Secreted proteins of Adam15-knockout and wild-type mouse CT26 colon carcinoma cells

CT26 is a chemically induced mouse colon carcinoma line that forms tumours in immunocompetent syngeneic mice. ADAM15 is a membrane-anchored disintegrin and metalloproteinase that can shed cell-surface proteins and takes part in cell–cell and cell–matrix adhesion. Wild-type cells and Adam15-knockout cells were grown for 12 hours in serum-free medium, and the proteins released into that medium were compared.

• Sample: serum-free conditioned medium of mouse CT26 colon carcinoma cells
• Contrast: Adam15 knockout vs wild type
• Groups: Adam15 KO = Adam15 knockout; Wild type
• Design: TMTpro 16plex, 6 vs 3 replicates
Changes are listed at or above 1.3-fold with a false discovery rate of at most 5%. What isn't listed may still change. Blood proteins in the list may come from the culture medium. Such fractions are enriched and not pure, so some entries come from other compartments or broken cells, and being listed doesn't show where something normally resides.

Of 1063 proteins tested, 3 were higher and 15 lower in “Adam15 KO” than in “Wild type”.

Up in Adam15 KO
• CCN family member 1 (Ccn1) [P18406] — 1.9x, 6/6 agree
• Protein S100-A6 (S100a6) [P14069] — 1.6x, 6/6 agree
• Protein S100-A4 (S100a4) [P07091] — 1.5x, 6/6 agree

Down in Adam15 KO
• Osteopontin (Spp1) [P10923] — 2.1x, 6/6 agree
• Cathepsin B (Ctsb) [P10605] — 1.9x, 6/6 agree
• Procathepsin L (Ctsl) [P06797] — 1.8x, 6/6 agree
• Progranulin (Grn) [P28798] — 1.7x, 6/6 agree
• Insulin-like growth factor-binding protein 4 (Igfbp4) [P47879] — 1.6x, 6/6 agree
• Cathepsin D (Ctsd) [P18242] — 1.5x, 6/6 agree
• Adipocyte enhancer-binding protein 1 (Aebp1) [Q640N1] — 1.5x, 6/6 agree
• Protein CREG1 (Creg1) [O88668] — 1.5x, 6/6 agree
• Metalloproteinase inhibitor 1 (Timp1) [P12032] — 1.4x, 6/6 agree
• Retinoid-inducible serine carboxypeptidase (Scpep1) [Q920A5] — 1.4x, 6/6 agree
• Gamma-interferon-inducible lysosomal thiol reductase (Ifi30) [Q9ESY9] — 1.4x, 6/6 agree
• Thrombospondin-2 (Thbs2) [Q03350] — 1.4x, 6/6 agree
• Lysosomal protective protein (Ctsa) [P16675] — 1.3x, 6/6 agree
• DNA repair nuclease/redox regulator APEX1 (Apex1) [P28352] — 1.3x, 6/6 agree
• V-type proton ATPase subunit S1 (Atp6ap1) [Q9R1Q9] — 1.3x, 6/6 agree

The matricellular protein CCN1 (CYR61) and the calcium-binding proteins S100A4 and S100A6 are higher without Adam15. Several lysosomal proteins are lower, including cathepsins B, L, D and A, progranulin and the V-ATPase accessory subunit S1, along with osteopontin and IGFBP4. Conditioned medium also carries some intracellular proteins released from dying cells.